== APEX2-labelled proteins from dopaminergic axons in the mouse medial forebrain bundle versus non-expressing controls ==

Midbrain dopaminergic neurons of adult DAT-Cre mice expressed a cytoplasmic APEX2 peroxidase, which biotinylates nearby proteins when slices are given biotin-phenol and a short pulse of hydrogen peroxide. The medial forebrain bundle carries the long axons of these neurons from the midbrain to the striatum. Biotinylated proteins from this tract were captured with streptavidin and compared with pull-downs from mice lacking APEX2.

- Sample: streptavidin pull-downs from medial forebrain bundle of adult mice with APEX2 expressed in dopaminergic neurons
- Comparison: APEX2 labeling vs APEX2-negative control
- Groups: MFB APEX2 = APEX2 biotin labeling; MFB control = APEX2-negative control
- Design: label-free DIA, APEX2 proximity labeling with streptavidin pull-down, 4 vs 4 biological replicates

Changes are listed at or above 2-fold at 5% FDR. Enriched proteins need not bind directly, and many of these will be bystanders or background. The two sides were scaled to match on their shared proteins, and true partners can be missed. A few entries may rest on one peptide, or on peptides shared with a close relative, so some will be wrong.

Of 1217 proteins compared, 250 were enriched.

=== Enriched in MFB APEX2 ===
- Vcp | 14×, 4/4 agree, q=0.0004
- Syp | 14×, 4/4 agree, q=0.0002
- Map1b | 13×, 4/4 agree, q=0.0001
- Tagln3 | 13×, 4/4 agree, q=0.0003
- Otub1 | 12×, 4/4 agree, q=0.001
- Clta | 11×, 4/4 agree, q=0.003
- Anxa7 | 11×, 4/4 agree, q=0.0006
- Mapre3 | 9.1×, 4/4 agree, q=0.0002
- Cadm2 | 9×, 4/4 agree, q=0.0004
- Ablim2 | 8.5×, 4/4 agree, q=0.002
- Rab7a | 8.3×, 4/4 agree, q=0.03
- Zc2hc1a | 8.3×, 4/4 agree, q=0.002
- Tubb3 | 8.2×, 4/4 agree, q=0.0004
- Calb2 | 7.9×, 4/4 agree, q=0.002
- Nfasc | 7.8×, 4/4 agree, q=0.0003
- Map1a | 7.8×, 4/4 agree, q=0.0005
- Dpysl2 | 7.5×, 4/4 agree, q=0.0004
- Syngr3 | 7.4×, 4/4 agree, q=0.001
- Pnma3 | 7.3×, 4/4 agree, q=0.0006
- Pef1 | 7.1×, 4/4 agree, q=0.002
- Mapt | 6.6×, 4/4 agree, q=0.0005
- Tubb5 | 6.4×, 4/4 agree, q=0.005
- Cltc | 6.4×, 4/4 agree, q=0.002
- Dpysl3 | 6.3×, 4/4 agree, q=0.0005
- Map2 | 6.2×, 4/4 agree, q=0.01
- Tubb6 | 6×, 4/4 agree, q=0.0005
- Tuba1b | 6×, 4/4 agree, q=0.0009
- Gnaq | 5.6×, 4/4 agree, q=0.01
- Palm | 5.4×, 4/4 agree, q=0.006
- Dlg1 | 5.2×, 4/4 agree, q=0.02
- Dnajc6 | 5.2×, 4/4 agree, q=0.008
- Hsp90aa1 | 4.9×, 4/4 agree, q=0.003
- Nol3 | 4.8×, 4/4 agree, q=0.003
- Map6 | 4.8×, 4/4 agree, q=0.0006
- Vsnl1 | 4.7×, 4/4 agree, q=0.0006
- Gnaz | 4.7×, 4/4 agree, q=0.02
- Iqsec1 | 4.7×, 4/4 agree, q=0.002
- Aldh1a1 | 4.6×, 4/4 agree, q=0.004
- Tubb2a | 4.6×, 4/4 agree, q=0.002
- Scn2a | 4.6×, 4/4 agree, q=0.01
- Basp1 | 4.5×, 4/4 agree, q=0.001
- Add2 | 4.5×, 4/4 agree, q=0.008
- Ywhag | 4.4×, 4/4 agree, q=0.003
- Tuba4a | 4.4×, 4/4 agree, q=0.002
- Mapk1 | 4.4×, 4/4 agree, q=0.005
- Cttn | 4.3×, 4/4 agree, q=0.001
- Pacsin1 | 4.2×, 4/4 agree, q=0.0007
- Rtn4 | 4.2×, 4/4 agree, q=0.002
- Pcbp2 | 4.1×, 4/4 agree, q=0.005
- Rala | 4.1×, 4/4 agree, q=0.02
- Pgm2l1 | 4×, 4/4 agree, q=0.01
- Hsp90ab1 | 4×, 4/4 agree, q=0.006
- Amph | 3.9×, 4/4 agree, q=0.006
- Dlg4 | 3.9×, 4/4 agree, q=0.02
- Synj1 | 3.9×, 4/4 agree, q=0.005
- Tubb4b | 3.8×, 4/4 agree, q=0.003
- Pdcd6ip | 3.8×, 4/4 agree, q=0.007
- Ywhab | 3.8×, 4/4 agree, q=0.003
- Pfn2 | 3.7×, 4/4 agree, q=0.001
- Kcnab2 | 3.7×, 4/4 agree, q=0.002
- Usp5 | 3.7×, 4/4 agree, q=0.01
- Snap91 | 3.7×, 4/4 agree, q=0.003
- Rtn1 | 3.7×, 4/4 agree, q=0.04
- Rph3a | 3.7×, 4/4 agree, q=0.003
- Cadm3 | 3.6×, 4/4 agree, q=0.004
- Ywhah | 3.6×, 4/4 agree, q=0.01
- Tuba8 | 3.6×, 4/4 agree, q=0.005
- Mapk3 | 3.6×, 4/4 agree, q=0.009
- Gnl1 | 3.5×, 4/4 agree, q=0.004
- Ap3b2 | 3.5×, 4/4 agree, q=0.01
- Acp1 | 3.5×, 4/4 agree, q=0.02
- Ank2 | 3.5×, 4/4 agree, q=0.02
- Syngr1 | 3.5×, 4/4 agree, q=0.05
- Gstp1 | 3.4×, 4/4 agree, q=0.02
- Sptbn1 | 3.4×, 4/4 agree, q=0.004
- Cct8 | 3.4×, 4/4 agree, q=0.002
- Atl1 | 3.4×, 4/4 agree, q=0.01
- Rhoa | 3.4×, 4/4 agree, q=0.006
- Asns | 3.3×, 4/4 agree, q=0.02
- Eif4a1 | 3.3×, 4/4 agree, q=0.01
- Crmp1 | 3.2×, 4/4 agree, q=0.009
- Dstn | 3.2×, 4/4 agree, q=0.02
- Pfkp | 3.1×, 4/4 agree, q=0.02
- Map4 | 3.1×, 4/4 agree, q=0.002
- Tuba3a | 3.1×, 4/4 agree, q=0.006
- Rab14 | 3×, 4/4 agree, q=0.03
- Hspa12a | 3×, 4/4 agree, q=0.03
- Acly | 3×, 4/4 agree, q=0.03
- Aldoa | 3×, 4/4 agree, q=0.004
- Sptan1 | 2.9×, 4/4 agree, q=0.009
- Rab6b | 2.9×, 4/4 agree, q=0.03
- Hpcal4 | 2.9×, 4/4 agree, q=0.005
- Snca | 2.9×, 4/4 agree, q=0.02
- Pip5k1c | 2.8×, 4/4 agree, q=0.05
- Vps26b | 2.8×, 4/4 agree, q=0.03
- Sh3glb2 | 2.8×, 4/4 agree, q=0.01
- Rab5a | 2.8×, 4/4 agree, q=0.004
- Gpr158 | 2.8×, 4/4 agree, q=0.006
- Gnao1 | 2.8×, 4/4 agree, q=0.02
- Dctn2 | 2.8×, 4/4 agree, q=0.04
- Sncb | 2.7×, 4/4 agree, q=0.02
- Lta4h | 2.7×, 4/4 agree, q=0.04
- Eps15l1 | 2.7×, 4/4 agree, q=0.03
- Atp6v1h | 2.7×, 4/4 agree, q=0.007
- Ahcyl1 | 2.7×, 4/4 agree, q=0.03
- Ckb | 2.7×, 4/4 agree, q=0.01
- Tubal3 | 2.7×, 4/4 agree, q=0.03
- Picalm | 2.7×, 4/4 agree, q=0.02
- Dclk1 | 2.6×, 4/4 agree, q=0.05
- Map2k1 | 2.6×, 4/4 agree, q=0.02
- Cpne3 | 2.6×, 4/4 agree, q=0.02
- Cct5 | 2.5×, 4/4 agree, q=0.01
- Rhob | 2.5×, 4/4 agree, q=0.02
- Cplx2 | 2.5×, 4/4 agree, q=0.02
- Ppp2ca | 2.5×, 4/4 agree, q=0.02
- Calm1/Calm2/Calm3 | 2.5×, 4/4 agree, q=0.04
- Lasp1 | 2.4×, 4/4 agree, q=0.02
- Syt1 | 2.4×, 4/4 agree, q=0.02
- Uchl1 | 2.4×, 4/4 agree, q=0.01
- Scrn1 | 2.4×, 4/4 agree, q=0.01
- Hspa8 | 2.3×, 4/4 agree, q=0.02
- Tubb1 | 2.3×, 4/4 agree, q=0.02
- Tubb4a | 2.3×, 4/4 agree, q=0.03
- Dnajc5 | 2.3×, 4/4 agree, q=0.04
- Sv2a | 2.3×, 4/4 agree, q=0.04
- Dlg3 | 2.3×, 4/4 agree, q=0.05
- Pygb | 2.3×, 4/4 agree, q=0.03
- Gphn | 2.3×, 4/4 agree, q=0.04
- Add1 | 2.3×, 4/4 agree, q=0.03
- Snap25 | 2.3×, 4/4 agree, q=0.01
- Dbn1 | 2.2×, 4/4 agree, q=0.04
- Actg1 | 2.2×, 4/4 agree, q=0.02
- Ppp2r1a | 2.2×, 4/4 agree, q=0.04
- Rab3a | 2.2×, 4/4 agree, q=0.04
- Gdi2 | 2.2×, 4/4 agree, q=0.01
- Atp6v1a | 2.1×, 4/4 agree, q=0.05
- Ywhaz | 2.1×, 4/4 agree, q=0.02
- Stip1 | 2.1×, 4/4 agree, q=0.04
- Ank3 | 2×, 4/4 agree, q=0.05

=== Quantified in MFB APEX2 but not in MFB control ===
- Hapln2 | 4/4 replicates
- Gsk3a | 4/4 replicates
- Wbp2 | 4/4 replicates
- Sncg | 4/4 replicates
- Ddc | 4/4 replicates
- Th | 4/4 replicates
- Pals2 | 4/4 replicates
- Mapre2 | 4/4 replicates
- Scrn3 | 4/4 replicates
- Slc18a2 | 4/4 replicates
- Map7d2 | 4/4 replicates
- Actr1b | 4/4 replicates
- Dynlt3 | 4/4 replicates
- Dync1li1 | 4/4 replicates
- Sv2c | 4/4 replicates
- Wipf2 | 4/4 replicates
- Ankrd34b | 4/4 replicates
- Smap2 | 4/4 replicates
- Cacybp | 4/4 replicates
- Eif4h | 4/4 replicates
- Necap1 | 4/4 replicates
- Trappc12 | 4/4 replicates
- Snx12 | 4/4 replicates
- Magi1 | 4/4 replicates
- Ensa | 4/4 replicates
- Stx12 | 4/4 replicates
- Pakap | 4/4 replicates
- Arf6 | 4/4 replicates
- Eif4a2 | 4/4 replicates
- Nudt3 | 4/4 replicates
- Phpt1 | 4/4 replicates
- Hprt1 | 4/4 replicates
- Hgs | 4/4 replicates
- Palmd | 4/4 replicates
- Epn1 | 4/4 replicates
- Ppme1 | 4/4 replicates
- Rragc | 4/4 replicates
- Pex5l | 4/4 replicates
- Gnas | 4/4 replicates
- Cnn3 | 4/4 replicates
- Vta1 | 4/4 replicates
- Dlg2 | 4/4 replicates
- Calb1 | 4/4 replicates
- Mapk1ip1l | 4/4 replicates
- Eml2 | 4/4 replicates
- Rnh1 | 4/4 replicates
- Fgf12 | 4/4 replicates
- Stx7 | 4/4 replicates
- Rab5b | 4/4 replicates
- Diras1 | 4/4 replicates
- Klc1 | 4/4 replicates
- Stam | 4/4 replicates
- Lancl1 | 4/4 replicates
- Erc2 | 4/4 replicates
- Kif1a | 4/4 replicates
- Vwa5a | 4/4 replicates
- Rgs7 | 4/4 replicates
- Capza1 | 4/4 replicates
- Dnaja1 | 4/4 replicates
- Clint1 | 4/4 replicates
- Ubfd1 | 4/4 replicates
- Gbe1 | 4/4 replicates
- Snx27 | 4/4 replicates
- Actr1a | 4/4 replicates
- Ist1 | 4/4 replicates
- Setd7 | 4/4 replicates
- Cdh2 | 4/4 replicates
- Scn3b | 4/4 replicates
- Cep170 | 4/4 replicates
- Dab2ip | 4/4 replicates
- Adissp | 4/4 replicates
- Ube2q1 | 4/4 replicates
- Klc2 | 4/4 replicates
- Pak2 | 4/4 replicates
- Map7d1 | 4/4 replicates
- Dctn4 | 4/4 replicates
- G3bp2 | 4/4 replicates
- Agap3 | 4/4 replicates
- Atat1 | 4/4 replicates
- Dclk2 | 4/4 replicates
- Nap1l1 | 4/4 replicates
- Mark3 | 4/4 replicates
- Synj2bp | 4/4 replicates
- Fbxo2 | 4/4 replicates
- Pdcd6 | 4/4 replicates
- Mpp1 | 4/4 replicates
- Tsg101 | 4/4 replicates
- Adgrl1 | 4/4 replicates
- Csde1 | 4/4 replicates
- Paip1 | 4/4 replicates
- Ehd3 | 4/4 replicates
- Tollip | 4/4 replicates
- Mettl26 | 4/4 replicates
- Mcu | 4/4 replicates
- Cpne7 | 4/4 replicates
- Alg2 | 4/4 replicates
- Rnf11 | 4/4 replicates
- Rnf14 | 4/4 replicates
- Uba5 | 4/4 replicates
- Rap1gap | 4/4 replicates
- Sirpa | 4/4 replicates
- Araf | 4/4 replicates
- Cuta | 4/4 replicates
- Bcan | 4/4 replicates
- Stmn2 | 4/4 replicates
- Emd | 4/4 replicates
- Eea1 | 4/4 replicates
- Drg2 | 4/4 replicates
- Ndrg3 | 4/4 replicates
- Eif3l | 4/4 replicates
- Slc6a17 | 4/4 replicates

Enrichment centres on axonal transport and the axonal cytoskeleton: tau, MAP1B, EB3, CRMP2 and CRMP4, tubulins, clathrin, and dynactin and dynein components. Tyrosine hydroxylase, aromatic amino acid decarboxylase and the vesicular monoamine transporter VMAT2 were detected only with APEX2, which places dopamine-handling machinery in transit along the axons. Fewer proteins reach detection from this small fibre tract than from the midbrain or striatum.